Title: Fibroblast-induced myeloid-derived suppressor cells versus immature dendritic cells from human monocytes [1-427 of 854]

Monocytes from healthy blood donors were turned into myeloid-derived suppressor cells (MDSC) by 7 days of coculture with cancer-associated fibroblasts from lung squamous cell carcinoma. Monocytes from the same donors were also differentiated into immature dendritic cells. MDSC are immature myeloid cells that suppress T cells, while dendritic cells present antigen on HLA class II to start T-cell responses.

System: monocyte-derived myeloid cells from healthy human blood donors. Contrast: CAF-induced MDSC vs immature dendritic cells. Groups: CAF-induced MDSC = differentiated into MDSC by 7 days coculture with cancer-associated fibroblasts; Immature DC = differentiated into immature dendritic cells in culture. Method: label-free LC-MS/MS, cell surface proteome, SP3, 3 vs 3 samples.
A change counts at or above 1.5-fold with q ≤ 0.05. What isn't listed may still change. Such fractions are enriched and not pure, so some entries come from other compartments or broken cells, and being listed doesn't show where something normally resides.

Of 3842 proteins compared, 478 were higher and 376 lower in “CAF-induced MDSC” than in “Immature DC”.

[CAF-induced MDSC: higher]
gene name	protein	fold	consistent replicates	q
MMP9	Matrix metalloproteinase-9	41x	3/3	0.0002
CRABP2	Cellular retinoic acid-binding protein 2	30x	3/3	0.0002
PRXL2A	Peroxiredoxin-like 2A	27x	3/3	0.0002
CA2	Carbonic anhydrase 2	19x	3/3	0.0002
NMES1	Normal mucosa of esophagus-specific gene 1 protein	17x	2/2	0.004
GPC4	Glypican-4	17x	3/3	0.0002
MX1	Interferon-induced GTP-binding protein Mx1	15x	3/3	0.008
CYP27A1	Sterol 26-hydroxylase, mitochondrial	12x	3/3	0.0007
AMPD3	AMP deaminase 3	12x	3/3	0.0009
FDX1	Adrenodoxin, mitochondrial	12x	3/3	0.005
FN1	Fibronectin	10x	3/3	0.006
CYBB	NADPH oxidase 2	9.2x	3/3	0.0002
ALOX5	Polyunsaturated fatty acid 5-lipoxygenase	8.8x	3/3	0.0007
BCAT1	Branched-chain-amino-acid aminotransferase, cytosolic	8.6x	3/3	0.001
ME1	NADP-dependent malic enzyme	8.3x	3/3	0.0005
GPRIN3	G protein-regulated inducer of neurite outgrowth 3	7.4x	3/3	0.004
ALOX5AP	Arachidonate 5-lipoxygenase-activating protein	7.3x	3/3	0.001
RTN1	Reticulon-1	7.2x	3/3	0.0002
SNTB1	Beta-1-syntrophin	6.8x	3/3	0.002
LYZ	Lysozyme C	6.8x	3/3	0.008
FYB1	FYN-binding protein 1	6.4x	3/3	0.0006
FBP1	Fructose-1,6-bisphosphatase 1	6.3x	3/3	0.0005
CD84	SLAM family member 5	6.1x	3/3	0.0002
GSDME	Gasdermin-E	6.1x	3/3	0.005
SLC30A1	Proton-coupled zinc antiporter SLC30A1	5.8x	3/3	0.002
PRAM1	PML-RARA-regulated adapter molecule 1	5.6x	3/3	0.001
NCF1/NCF1B/NCF1C	Neutrophil cytosol factor 1	5.6x	3/3	0.002
BAIAP2	BAR/IMD domain-containing adapter protein 2	5.6x	3/3	0.002
SKAP2	Src kinase-associated phosphoprotein 2	5.4x	3/3	0.0008
ENO2	Gamma-enolase	5.3x	3/3	0.005
GCLC	Glutamate--cysteine ligase catalytic subunit	5.3x	3/3	0.001
BIN1	Myc box-dependent-interacting protein 1	5.3x	3/3	0.002
TNS3	Tensin-3	5.3x	3/3	0.0006
APOE	Apolipoprotein E	5.2x	3/3	0.005
IL18	Interleukin-18	5.2x	3/3	0.001
FCER1G	High affinity immunoglobulin epsilon receptor subunit gamma	5.1x	3/3	0.003
HK3	Hexokinase-3	4.9x	3/3	0.0004
GLUL	Glutamine synthetase	4.9x	3/3	0.0006
GCHFR	GTP cyclohydrolase 1 feedback regulatory protein	4.7x	2/2	0.005
TNS1	Tensin-1	4.7x	2/2	0.004
SCIN	Scinderin	4.7x	3/3	0.008
LTA4H	Leukotriene A-4 hydrolase	4.6x	3/3	0.0006
SYNGR1	Synaptogyrin-1	4.5x	3/3	0.001
CTSG	Cathepsin G	4.4x	2/2	0.04
KMO	Kynurenine 3-monooxygenase	4.3x	3/3	0.002
SLC1A4	Neutral amino acid transporter A	4.2x	3/3	0.001
NUMB	Protein numb homolog	4.1x	3/3	0.002
CYBA	Cytochrome b-245 light chain	4x	3/3	0.005
GIMAP4	GTPase IMAP family member 4	4x	3/3	0.0008
GLA	Alpha-galactosidase A	3.9x	3/3	0.0005
TBL2	Transducin beta-like protein 2	3.9x	3/3	0.0005
MRAS	Ras-related protein M-Ras	3.9x	2/2	0.008
FAM107B	Protein FAM107B	3.9x	3/3	0.003
ACO1	Cytoplasmic aconitate hydratase	3.8x	3/3	0.0005
LPL	Lipoprotein lipase	3.8x	3/3	0.01
ATP1B3	Sodium/potassium-transporting ATPase subunit beta-3	3.7x	3/3	0.001
VWA8	von Willebrand factor A domain-containing protein 8	3.7x	3/3	0.001
SPP1	Osteopontin	3.7x	3/3	0.002
LRCH1	Leucine-rich repeat and calponin homology domain-containing protein 1	3.6x	3/3	0.003
NDRG2	Protein NDRG2	3.6x	3/3	0.007
ALDH18A1	Delta-1-pyrroline-5-carboxylate synthase	3.5x	3/3	0.004
LCP2	Lymphocyte cytosolic protein 2	3.5x	3/3	0.01
ADGRE5	Adhesion G protein-coupled receptor E5	3.5x	3/3	0.002
CPD	Carboxypeptidase D	3.4x	3/3	0.01
PADI2	Protein-arginine deiminase type-2	3.4x	3/3	0.01
ST6GAL1	Beta-galactoside alpha-2,6-sialyltransferase 1	3.3x	3/3	0.005
MYOF	Myoferlin	3.3x	3/3	0.0005
UGDH	UDP-glucose 6-dehydrogenase	3.3x	3/3	0.002
TBC1D2	TBC1 domain family member 2A	3.3x	3/3	0.004
GBP5	Guanylate-binding protein 5	3.3x	3/3	0.02
EVI2B	Protein EVI2B	3.2x	3/3	0.001
MAPRE2	Microtubule-associated protein RP/EB family member 2	3.2x	2/2	0.005
MLKL	Mixed lineage kinase domain-like protein	3.2x	2/2	0.006
AK1	Adenylate kinase isoenzyme 1	3.2x	3/3	0.009
ELOVL5	Very long chain fatty acid elongase 5	3.2x	2/2	0.009
FCHO2	F-BAR domain only protein 2	3.1x	3/3	0.006
NUCB2	Nucleobindin-2	3.1x	3/3	0.02
TEX2	Testis-expressed protein 2	3.1x	3/3	0.02
KYNU	Kynureninase	3.1x	3/3	0.0006
SH3PXD2B	SH3 and PX domain-containing protein 2B	3.1x	2/2	0.007
DOP1B	Protein DOP1B	3.1x	3/3	0.001
NADK	NAD kinase	3x	3/3	0.007
BDH2	Dehydrogenase/reductase SDR family member 6	3x	2/2	0.02
DMXL2	DmX-like protein 2	3x	3/3	0.001
UTRN	Utrophin	3x	3/3	0.002
ATP1A1	Sodium/potassium-transporting ATPase subunit alpha-1	2.9x	3/3	0.0006
WARS1	Tryptophan--tRNA ligase, cytoplasmic	2.9x	3/3	0.02
CD82	CD82 antigen	2.9x	3/3	0.007
DPYD	Dihydropyrimidine dehydrogenase [NADP(+)]	2.9x	3/3	0.03
CKAP4	Cytoskeleton-associated protein 4	2.8x	3/3	0.002
NAP1L1	Nucleosome assembly protein 1-like 1	2.8x	3/3	0.01
SDSL	Serine dehydratase-like	2.8x	3/3	0.003
IL1RN	Interleukin-1 receptor antagonist protein	2.8x	3/3	0.04
PSTPIP1	Proline-serine-threonine phosphatase-interacting protein 1	2.8x	3/3	0.002
NRP1	Neuropilin-1	2.8x	3/3	0.002
RAB13	Ras-related protein Rab-13	2.8x	3/3	0.006
PLXND1	Plexin-D1	2.7x	3/3	0.003
SSR3	Translocon-associated protein subunit gamma	2.7x	3/3	0.03
HNMT	Histamine N-methyltransferase	2.7x	3/3	0.007
SDC2	Syndecan-2	2.7x	3/3	0.01
SOD2	Superoxide dismutase [Mn], mitochondrial	2.7x	3/3	0.002
DPYSL3	Dihydropyrimidinase-related protein 3	2.7x	2/2	0.03
FGD4	FYVE, RhoGEF and PH domain-containing protein 4	2.7x	3/3	0.006
GPNMB	Transmembrane glycoprotein NMB	2.7x	3/3	0.002
DOK3	Docking protein 3	2.7x	3/3	0.02
GTF2I	General transcription factor II-I	2.6x	3/3	0.001
UCHL1	Ubiquitin carboxyl-terminal hydrolase isozyme L1	2.6x	3/3	0.01
LILRB4	Leukocyte immunoglobulin like receptor B4	2.6x	3/3	0.002
UBTD1	Ubiquitin domain-containing protein 1	2.6x	3/3	0.004
GRK6	G protein-coupled receptor kinase 6	2.6x	3/3	0.004
MYADM	Myeloid-associated differentiation marker	2.6x	3/3	0.003
SORT1	Sortilin	2.6x	3/3	0.005
PNKD	Probable thioesterase PNKD	2.6x	3/3	0.005
RMDN3	Regulator of microtubule dynamics protein 3	2.6x	3/3	0.01
TUBA4A	Tubulin alpha-4A chain	2.6x	3/3	0.005
CD2AP	CD2-associated protein	2.6x	3/3	0.01
SP100	Nuclear autoantigen Sp-100	2.5x	3/3	0.02
LILRB3	Leukocyte immunoglobulin like receptor B3	2.5x	2/2	0.03
SLC29A3	Equilibrative nucleoside transporter 3	2.5x	3/3	0.004
S100A13	Protein S100-A13	2.5x	3/3	0.007
CTTN	Src substrate cortactin	2.5x	3/3	0.003
CTSS	Cathepsin S	2.5x	3/3	0.002
TLR8	Toll-like receptor 8	2.5x	3/3	0.004
LRP1	Prolow-density lipoprotein receptor-related protein 1	2.5x	3/3	0.003
MCU	Calcium uniporter protein, mitochondrial	2.5x	3/3	0.03
LXN	Latexin	2.5x	3/3	0.02
TGM2	Protein-glutamine gamma-glutamyltransferase 2	2.5x	3/3	0.001
ITPR1	Inositol 1,4,5-trisphosphate-gated calcium channel ITPR1	2.5x	3/3	0.004
RMDN2	Regulator of microtubule dynamics protein 2	2.5x	2/2	0.02
LRRC8A	Volume-regulated anion channel subunit LRRC8A	2.4x	3/3	0.003
PLXDC2	Plexin domain-containing protein 2	2.4x	3/3	0.005
EPB41L3	Erythrocyte membrane protein band 4.1 like 3	2.4x	3/3	0.007
CYP1B1	Cytochrome P450 1B1	2.4x	3/3	0.01
CD9	CD9 antigen	2.4x	3/3	0.007
RAB1A	Ras-related protein Rab-1A	2.4x	3/3	0.01
CERT1	Ceramide transfer protein	2.4x	3/3	0.003
ZFYVE16	Zinc finger FYVE domain-containing protein 16	2.4x	3/3	0.002
MATK	Megakaryocyte-associated tyrosine-protein kinase	2.4x	3/3	0.003
DOCK5	Dedicator of cytokinesis protein 5	2.4x	3/3	0.003
ACY1	Aminoacylase-1	2.4x	3/3	0.004
PCK2	Phosphoenolpyruvate carboxykinase [GTP], mitochondrial	2.4x	3/3	0.004
PLD3	5'-3' exonuclease PLD3	2.4x	3/3	0.003
PTPN12	Tyrosine-protein phosphatase non-receptor type 12	2.4x	3/3	0.001
ATP13A3	Polyamine-transporting ATPase 13A3	2.4x	3/3	0.01
MTHFS	5-formyltetrahydrofolate cyclo-ligase	2.4x	3/3	0.01
SLC27A1	Long-chain fatty acid transport protein 1	2.4x	3/3	0.003
GIMAP5	GTPase IMAP family member 5	2.4x	3/3	0.02
RALB	Ras-related protein Ral-B	2.4x	3/3	0.007
RALA	Ras-related protein Ral-A	2.3x	3/3	0.002
HTATSF1	17S U2 SnRNP complex component HTATSF1	2.3x	2/2	0.03
PLEK	Pleckstrin	2.3x	3/3	0.003
DDX60	Probable ATP-dependent RNA helicase DDX60	2.3x	2/2	0.03
PCNA	Proliferating cell nuclear antigen	2.3x	3/3	0.02
SLC16A3	Monocarboxylate transporter 4	2.3x	3/3	0.002

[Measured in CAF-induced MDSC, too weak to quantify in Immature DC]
symbol	protein	replicates detected
CHI3L1	Chitinase-3-like protein 1	3/3
DBN1	Drebrin	3/3
HPGD	15-hydroxyprostaglandin dehydrogenase [NAD(+)]	3/3
C5AR1	C5a anaphylatoxin chemotactic receptor 1	3/3
ITGA6	Integrin alpha-6	3/3
CD14	Monocyte differentiation antigen CD14	3/3
LAIR1	Leukocyte-associated immunoglobulin-like receptor 1	3/3
ATP6V0D2	V-type proton ATPase subunit d 2	3/3
RASGRF1	Ras-specific guanine nucleotide-releasing factor 1	3/3
AGTRAP	Type-1 angiotensin II receptor-associated protein	3/3
CPNE6	Copine-6	3/3
FCGR2C	Low affinity immunoglobulin gamma Fc region receptor II-c	3/3
MMP7	Matrilysin	3/3
SLC5A3	Sodium/myo-inositol cotransporter	3/3
CEBPB	CCAAT/enhancer-binding protein beta	3/3
TNIK	TRAF2 and NCK-interacting protein kinase	3/3
LTN1	E3 ubiquitin-protein ligase listerin	3/3
SELENON	Selenoprotein N	3/3
CAB39L	Calcium-binding protein 39-like	3/3
IFIT1	Antiviral innate immune response effector IFIT1	3/3
PLS1	Plastin-1	3/3
SLC7A7	Y+L amino acid transporter 1	3/3
MX2	Interferon-induced GTP-binding protein Mx2	3/3
STX10	Syntaxin-10	3/3
CIAO2B	Cytosolic iron-sulfur assembly component 2B	3/3
PPIE	Peptidyl-prolyl cis-trans isomerase E	3/3
IRAK3	Interleukin-1 receptor-associated kinase 3	3/3
SLC28A3	Solute carrier family 28 member 3	3/3
FCGR1A/FCGR1BP	High affinity immunoglobulin gamma Fc receptor I	3/3
ECI2	Enoyl-CoA delta isomerase 2	3/3
CTBS	Di-N-acetylchitobiase	3/3
SPATA13	Spermatogenesis-associated protein 13	3/3
CD163	Scavenger receptor cysteine-rich type 1 protein M130	3/3
AAAS	Aladin	3/3
SMC2	Structural maintenance of chromosomes protein 2	3/3
CD300A	CMRF35-like molecule 8	3/3
MAPRE3	Microtubule-associated protein RP/EB family member 3	3/3
SLC16A10	Monocarboxylate transporter 10	3/3
NRBF2	Nuclear receptor-binding factor 2	3/3
TUBB3	Tubulin beta-3 chain	3/3
SLC6A12	Sodium- and chloride-dependent betaine transporter	3/3
CD300LF	CMRF35-like molecule 1	3/3
MYO6	Unconventional myosin-VI	3/3
CLEC5A	C-type lectin domain family 5 member A	3/3
ARAP3	Arf-GAP with Rho-GAP domain, ANK repeat and PH domain-containing protein 3	3/3
MICU1	Calcium uptake protein 1, mitochondrial	3/3
CDK14	Cyclin-dependent kinase 14	3/3
SLC44A1	Choline transporter-like protein 1	3/3
COA6	Cytochrome c oxidase assembly factor 6 homolog	3/3
POLR2J3/POLR2J2/POLR2J	DNA-directed RNA polymerase II subunit RPB11-b2	3/3
CARMIL1	F-actin-uncapping protein LRRC16A	3/3
LYSMD2	LysM and putative peptidoglycan-binding domain-containing protein 2	3/3
CHLSN	Protein cholesin	3/3
ENOSF1	Mitochondrial enolase superfamily member 1	3/3
MAP4K5	Mitogen-activated protein kinase kinase kinase kinase 5	3/3
TELO2	Telomere length regulation protein TEL2 homolog	3/3
IRF2BPL	Probable E3 ubiquitin-protein ligase IRF2BPL	3/3
BAG3	BAG family molecular chaperone regulator 3	3/3
HOMER1	Homer protein homolog 1	3/3
SLC30A3	Probable proton-coupled zinc antiporter SLC30A3	3/3
IKBKE	Inhibitor of nuclear factor kappa-B kinase subunit epsilon	3/3
YIF1A	Protein YIF1A	3/3
PLEKHO1	Pleckstrin homology domain-containing family O member 1	3/3
KIDINS220	Kinase D-interacting substrate of 220 kDa	3/3
GNPAT	Dihydroxyacetone phosphate acyltransferase	3/3
FLYWCH2	FLYWCH family member 2	3/3
CDK18	Cyclin-dependent kinase 18	3/3
XIRP1	Xin actin-binding repeat-containing protein 1	3/3
YIPF1	Protein YIPF1	3/3
ZDHHC20	Palmitoyltransferase ZDHHC20	3/3
PFDN6	Prefoldin subunit 6	3/3
XRCC1	DNA repair protein XRCC1	3/3
UBL7	Ubiquitin-like protein 7	3/3
ISY1	Pre-mRNA-splicing factor ISY1 homolog	3/3
NKAP/NKAPL	NF-kappa-B-activating protein	3/3
BCAS3	BCAS3 microtubule associated cell migration factor	3/3
MTMR9	Myotubularin-related protein 9	3/3
FMR1	Fragile X messenger ribonucleoprotein 1	3/3
CASP10	Caspase-10	3/3
SLAMF8	SLAM family member 8	3/3
SLC2A5	Solute carrier family 2, facilitated glucose transporter member 5	3/3
TTC39C	Tetratricopeptide repeat protein 39C	3/3
SMC4	Structural maintenance of chromosomes protein 4	3/3
MRPS34	Small ribosomal subunit protein mS34	3/3
SCARF1	Scavenger receptor class F member 1	3/3
DHFR	Dihydrofolate reductase	3/3
HMCES	Abasic site processing protein HMCES	3/3
RSRC2	Arginine/serine-rich coiled-coil protein 2	3/3
SLC1A3	Excitatory amino acid transporter 1	3/3
TSSC4	U5 small nuclear ribonucleoprotein TSSC4	3/3
INPP1	Inositol polyphosphate 1-phosphatase	3/3
VPS37B	Vacuolar protein sorting-associated protein 37B	3/3
RILPL2	RILP-like protein 2	3/3
GTF2E1	General transcription factor IIE subunit 1	3/3
SH2D3C	SH2 domain-containing protein 3C	3/3
MAP3K7	Mitogen-activated protein kinase kinase kinase 7	3/3
ZC3H4	Zinc finger CCCH domain-containing protein 4	3/3

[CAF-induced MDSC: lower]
symbol	protein	fold	consistent replicates	q
MAOA	Amine oxidase [flavin-containing] A	56x	3/3	3e-05
F13A1	Coagulation factor XIII A chain	32x	3/3	8e-05
PALLD	Palladin	28x	3/3	0.0002
FABP4	Fatty acid-binding protein, adipocyte	25x	3/3	0.0006
HLA-DPB1	HLA class II histocompatibility antigen, DP beta 1 chain	24x	3/3	0.001
MPO	Myeloperoxidase	17x	3/3	0.007
HLA-DPA1	HLA class II histocompatibility antigen, DP alpha 1 chain	13x	2/2	0.002
TUBA1A/TUBA3E	Tubulin alpha-1A chain	12x	3/3	0.04
LRRK1	Leucine-rich repeat serine/threonine-protein kinase 1	10x	3/3	0.003
LY75	Lymphocyte antigen 75	10x	3/3	0.0002
HSD11B1	11-beta-hydroxysteroid dehydrogenase 1	9.7x	2/2	0.001
TRAF1	TNF receptor-associated factor 1	9.6x	2/2	0.001
SAMSN1	SAM domain-containing protein SAMSN-1	9.5x	3/3	0.002
HLA-DQB1	HLA class II histocompatibility antigen, DQ beta 1 chain	8.3x	3/3	0.0002
ACE	Angiotensin-converting enzyme	8.1x	3/3	0.0005
AKAP12	A-kinase anchor protein 12	7.8x	2/2	0.001
DOK2	Docking protein 2	7.5x	3/3	0.004
ANPEP	Aminopeptidase N	7.5x	3/3	0.001
DHRS11	Dehydrogenase/reductase SDR family member 11	6.8x	3/3	0.0002
CLIC2	Chloride intracellular channel protein 2	6.8x	3/3	0.0005
FHOD1	FH1/FH2 domain-containing protein 1	6.4x	3/3	0.001
CD74	HLA class II histocompatibility antigen gamma chain	6.3x	3/3	0.0002
CRYZ	Quinone oxidoreductase	6.2x	3/3	0.001
SELPLG	P-selectin glycoprotein ligand 1	6.2x	2/2	0.004
HLA-DRB1	HLA class II histocompatibility antigen, DRB1 beta chain	6x	3/3	0.0002
TOR1B	Torsin-1B	5.9x	2/2	0.005
HLA-DRA	HLA class II histocompatibility antigen, DR alpha chain	5.8x	3/3	0.0004
TGFBI	Transforming growth factor-beta-induced protein ig-h3	5.7x	2/2	0.003
IL4I1	L-amino-acid oxidase	5.3x	3/3	0.006
CD274	Programmed cell death 1 ligand 1	5.2x	3/3	0.0006
SCRN1	Secernin-1	5x	3/3	0.0009
DHCR7	7-dehydrocholesterol reductase	4.8x	3/3	0.002
RAB7B	Ras-related protein Rab-7b	4.7x	3/3	0.0006
TPM1	Tropomyosin 1	4.6x	3/3	0.001
TBC1D13	TBC1 domain family member 13	4.6x	2/2	0.003
NUB1	NEDD8 ultimate buster 1	4.3x	3/3	0.002
SYNGR2	Synaptogyrin-2	4.2x	3/3	0.0004
NAIP	Baculoviral IAP repeat-containing protein 1	4.2x	3/3	0.02
FSCN1	Fascin	4.1x	3/3	0.01
CAMK1D	Calcium/calmodulin-dependent protein kinase type 1D	4x	2/2	0.007
ABCG2	Broad substrate specificity ATP-binding cassette transporter ABCG2	4x	2/2	0.01
RASSF2	Ras association domain-containing protein 2	4x	3/3	0.0008
TTC39B	Tetratricopeptide repeat protein 39B	3.9x	3/3	0.001
NAAA	N-acylethanolamine-hydrolyzing acid amidase	3.8x	3/3	0.007
SLCO2B1	Solute carrier organic anion transporter family member 2B1	3.8x	2/2	0.01
MARCKS	Myristoylated alanine-rich C-kinase substrate	3.7x	3/3	0.008
SULT1A1	Sulfotransferase 1A1	3.7x	3/3	0.03
CST3	Cystatin-C	3.6x	3/3	0.001
CLIP2	CAP-Gly domain-containing linker protein 2	3.5x	3/3	0.01
IREB2	Iron-responsive element-binding protein 2	3.5x	3/3	0.001
SGPL1	Sphingosine-1-phosphate lyase 1	3.4x	3/3	0.001
NAGPA	N-acetylglucosamine-1-phosphodiester alpha-N-acetylglucosaminidase	3.3x	3/3	0.004
GPD1L	Glycerol-3-phosphate dehydrogenase 1-like protein	3.3x	3/3	0.001
PPFIBP2	Liprin-beta-2	3.3x	3/3	0.004
FBXO6	F-box only protein 6	3.2x	3/3	0.007
MYO1G	Unconventional myosin-Ig	3.2x	3/3	0.006
TXN	Thioredoxin	3.2x	3/3	0.001
PIP4K2B	Phosphatidylinositol 5-phosphate 4-kinase type-2 beta	3.1x	2/2	0.02
ACSL5	Long-chain-fatty-acid--CoA ligase 5	3x	3/3	0.004
UAP1L1	UDP-N-acetylhexosamine pyrophosphorylase-like protein 1	3x	3/3	0.006
LIPA	Lysosomal acid lipase/cholesteryl ester hydrolase	3x	3/3	0.002
TOMM34	Mitochondrial import receptor subunit TOM34	2.9x	3/3	0.003
CTSZ	Cathepsin Z	2.9x	3/3	0.001
RBPJ	Recombining binding protein suppressor of hairless	2.9x	3/3	0.007
LAMP2	Lysosome-associated membrane glycoprotein 2	2.9x	3/3	0.002
ANXA6	Annexin A6	2.9x	3/3	0.002
VAV2	Guanine nucleotide exchange factor VAV2	2.9x	2/2	0.02
PCBD1	Pterin-4-alpha-carbinolamine dehydratase	2.9x	3/3	0.001
GRK3	G protein-coupled receptor kinase 3	2.8x	3/3	0.004
TBC1D10A	TBC1 domain family member 10A	2.8x	3/3	0.01
LPCAT3	Lysophospholipid acyltransferase 5	2.8x	3/3	0.008
MRC1	Macrophage mannose receptor 1	2.8x	3/3	0.008
SDCBP	Syntenin-1	2.8x	3/3	0.0009
PALM2AKAP2	PALM2-AKAP2 fusion protein	2.7x	3/3	0.001
BLVRB	Flavin reductase (NADPH)	2.7x	3/3	0.005
SNX8	Sorting nexin-8	2.7x	3/3	0.004
UBE2Z	Ubiquitin-conjugating enzyme E2 Z	2.7x	3/3	0.01
N4BP1	NEDD4-binding protein 1	2.7x	3/3	0.006
OSBPL1A	Oxysterol-binding protein-related protein 1	2.7x	3/3	0.009
H6PD	GDH/6PGL endoplasmic bifunctional protein	2.6x	3/3	0.001
SERPINB10	Serpin B10	2.6x	3/3	0.02
SLC35B2	Adenosine 3'-phospho 5'-phosphosulfate transporter 1	2.6x	3/3	0.005
HS2ST1	Heparan sulfate 2-O-sulfotransferase 1	2.6x	2/2	0.04
SLC27A3	Long-chain fatty acid transport protein 3	2.6x	3/3	0.001
DHPS	Deoxyhypusine synthase	2.6x	3/3	0.008
PSTPIP2	Proline-serine-threonine phosphatase-interacting protein 2	2.6x	3/3	0.005
PLBD2	Putative phospholipase B-like 2	2.6x	3/3	0.001
CARM1	Histone-arginine methyltransferase CARM1	2.6x	3/3	0.003
PLOD3	Multifunctional procollagen lysine hydroxylase and glycosyltransferase LH3	2.6x	3/3	0.006
SIDT2	SID1 transmembrane family member 2	2.6x	3/3	0.004
CARD9	Caspase recruitment domain-containing protein 9	2.5x	3/3	0.007
MAN2A1	Alpha-mannosidase 2	2.5x	3/3	0.005
AP2A2	AP-2 complex subunit alpha-2	2.5x	3/3	0.01
ABHD6	Monoacylglycerol lipase ABHD6	2.5x	3/3	0.02
CPT1A	Carnitine O-palmitoyltransferase 1, liver isoform	2.5x	3/3	0.001
DCXR	L-xylulose reductase	2.5x	3/3	0.002
ACP5	Tartrate-resistant acid phosphatase type 5	2.5x	3/3	0.007
DDAH2	Putative hydrolase DDAH2	2.5x	3/3	0.005
NAGA	Alpha-N-acetylgalactosaminidase	2.5x	3/3	0.003
FNBP1	Formin-binding protein 1	2.5x	3/3	0.002
STK26	Serine/threonine-protein kinase 26	2.5x	3/3	0.005
SLC67A1	Solute carrier family 67 member A1	2.5x	2/2	0.02
CCDC88B	Coiled-coil domain-containing protein 88B	2.5x	3/3	0.009
FES	Tyrosine-protein kinase Fes/Fps	2.5x	3/3	0.02
HLA-DMB	HLA class II histocompatibility antigen, DM beta chain	2.4x	3/3	0.01
DYSF	Dysferlin	2.4x	3/3	0.01
ACSL3	Fatty acid CoA ligase Acsl3	2.4x	3/3	0.001
ANXA4	Annexin A4	2.4x	3/3	0.006
TRIP10	Cdc42-interacting protein 4	2.4x	3/3	0.04
CD47	Leukocyte surface antigen CD47	2.4x	3/3	0.004
PFKP	ATP-dependent 6-phosphofructokinase, platelet type	2.4x	3/3	0.003
CHID1	Chitinase domain-containing protein 1	2.4x	3/3	0.008
MYO1C	Unconventional myosin-Ic	2.4x	3/3	0.008
PRPS1/PRPS1L1	Ribose-phosphate pyrophosphokinase 1	2.3x	3/3	0.02
PICALM	Phosphatidylinositol-binding clathrin assembly protein	2.3x	3/3	0.002
PITPNM1	Membrane-associated phosphatidylinositol transfer protein 1	2.3x	3/3	0.01
SLC25A1	Tricarboxylate transport protein, mitochondrial	2.3x	3/3	0.003
STAT5A	Signal transducer and activator of transcription 5A	2.3x	3/3	0.007
DPY19L1	Protein C-mannosyl-transferase DPY19L1	2.3x	3/3	0.01
RRAGA	Ras-related GTP-binding protein A	2.3x	3/3	0.01
PON2	Serum paraoxonase/arylesterase 2	2.2x	3/3	0.005
NUP37	Nucleoporin Nup37	2.2x	2/2	0.04
IGF2BP2	Insulin-like growth factor 2 mRNA-binding protein 2	2.2x	3/3	0.005
GPX4	Phospholipid hydroperoxide glutathione peroxidase GPX4	2.2x	3/3	0.004
RUFY3	Protein RUFY3	2.2x	3/3	0.01
CAMK2D	Calcium/calmodulin-dependent protein kinase type II subunit delta	2.2x	3/3	0.01
AMDHD2	N-acetylglucosamine-6-phosphate deacetylase	2.2x	3/3	0.01
ERG28	Ergosterol biosynthetic protein 28 homolog	2.2x	3/3	0.009
LIMA1	LIM domain and actin-binding protein 1	2.2x	3/3	0.003
NFKB1	Nuclear factor NF-kappa-B p105 subunit	2.2x	3/3	0.006
TRAFD1	TRAF-type zinc finger domain-containing protein 1	2.2x	3/3	0.01
EFR3A	Protein EFR3 homolog A	2.2x	3/3	0.007
SMCHD1	Structural maintenance of chromosomes flexible hinge domain-containing protein 1	2.2x	2/2	0.02
INF2	Inverted formin-2	2.2x	3/3	0.004
SRPK2	SRSF protein kinase 2	2.1x	3/3	0.007
CD99	CD99 antigen	2.1x	3/3	0.02
LAMP1	Lysosome-associated membrane glycoprotein 1	2.1x	3/3	0.003
MAT2A	S-adenosylmethionine synthase isoform type-2	2.1x	3/3	0.003
RAB9A	Ras-related protein Rab-9A	2.1x	3/3	0.004
SERPINH1	Serpin H1	2.1x	3/3	0.003
MGAT1	Alpha-1,3-mannosyl-glycoprotein 2-beta-N-acetylglucosaminyltransferase	2.1x	3/3	0.006
VCL	Vinculin	2.1x	3/3	0.002
FUCA1	Tissue alpha-L-fucosidase	2.1x	3/3	0.007
ECH1	Delta(3,5)-Delta(2,4)-dienoyl-CoA isomerase, mitochondrial	2.1x	3/3	0.03
MYO18A	Unconventional myosin-XVIIIa	2.1x	3/3	0.003
GALC	Galactocerebrosidase	2.1x	2/2	0.04
BPNT1	3'(2'),5'-bisphosphate nucleotidase 1	2.1x	3/3	0.006
RNF170	E3 ubiquitin-protein ligase RNF170	2.1x	3/3	0.01
TBCB	Tubulin-folding cofactor B	2.1x	3/3	0.006
TLR3	Toll-like receptor 3	2.1x	3/3	0.02
H1-10	Histone H1.10	2.1x	3/3	0.01
PPM1F	Protein phosphatase 1F	2.1x	3/3	0.004
RAB12	Ras-related protein Rab-12	2.1x	3/3	0.03

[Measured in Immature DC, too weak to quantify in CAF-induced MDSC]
symbol	protein	replicates detected
ALOX15	Polyunsaturated fatty acid lipoxygenase ALOX15	3/3
CD209	CD209 antigen	3/3
SIGLEC10	Sialic acid-binding Ig-like lectin 10	3/3
MMP12	Macrophage metalloelastase	3/3
IRF4	Interferon regulatory factor 4	3/3
C1QC	Complement C1q subcomponent subunit C	3/3
QPRT	Nicotinate-nucleotide pyrophosphorylase [carboxylating]	3/3
PPM1L	Protein phosphatase 1L	3/3
RAB33A	Ras-related protein Rab-33A	3/3
KIAA1671	Uncharacterized protein KIAA1671	3/3
NR4A3	Nuclear receptor subfamily 4 group A member 3	3/3
CD1C	T-cell surface glycoprotein CD1c	3/3
TMED4	Transmembrane emp24 domain-containing protein 4	3/3
TTYH2	Protein tweety homolog 2	3/3
CLEC16A	Protein CLEC16A	3/3
SERPINA3	Alpha-1-antichymotrypsin	3/3
ARRDC1	Arrestin domain-containing protein 1	3/3
FCER2	Low affinity immunoglobulin epsilon Fc receptor	3/3
OGFRL1	Opioid growth factor receptor-like protein 1	3/3
ESPNL	Espin-like protein	3/3
HOMER2	Homer protein homolog 2	3/3
DEGS1	Sphingolipid delta(4)-desaturase DES1	3/3
TRAPPC2L	Trafficking protein particle complex subunit 2-like protein	3/3

MDSC carry much less HLA class II (DR, DP and DQ chains, CD74). The dendritic cell proteins CD1C and CD209 were not detected in them, while CD14 was detected only in MDSC, matching the monocytic MDSC phenotype. Higher CYBB, NCF1, ALOX5, ALOX5AP and MMP9 point to oxidative-burst and inflammatory-mediator machinery. Fibronectin is also made by fibroblasts, so part of its signal could come from fibroblasts carried over from the coculture.